nrdA – Ribonucleoside-diphosphate reductase in Pseudomonas aeruginosa [Q9I4I1]

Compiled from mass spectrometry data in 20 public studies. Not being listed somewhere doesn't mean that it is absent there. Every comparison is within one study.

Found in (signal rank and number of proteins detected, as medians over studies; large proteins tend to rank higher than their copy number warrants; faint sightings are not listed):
• cultured cells (Pseudomonas aeruginosa with Pseudomonas phage WCHPA-P1)  no. 37 of 3400 (1 study)
• cultured cells (Pseudomonas aeruginosa with Pseudomonas phage phiKZ)  no. 78 of 3000 (2 studies, 75 to 81)
• cultured cells  no. 150 of 2700 (14 studies, middle half 84 to 250)
• intracellular in epithelial cells (Pseudomonas aeruginosa with Homo sapiens)  no. 210 of 4200 (1 study)
• pellicle biofilm  no. 1100 of 1800 (1 study)

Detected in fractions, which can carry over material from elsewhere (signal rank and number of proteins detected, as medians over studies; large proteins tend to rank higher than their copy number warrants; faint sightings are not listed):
• cultured cells, cell surface  no. 47 of 930 (1 study)
• cultured cells, polyphosphate granule-enriched pellet  no. 75 of 720 (1 study)
• cultured cells, soluble fraction  no. 140 of 2200 (1 study)
• cultured cells, extracellular vesicles  no. 320 of 1500 (2 studies, 190 to 450)

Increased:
• nutrient-replete growth vs 48 h nitrogen starvation [Pseudomonas aeruginosa UCBPP-PA14 cells in MOPS minimal medium]: 19x (n=4)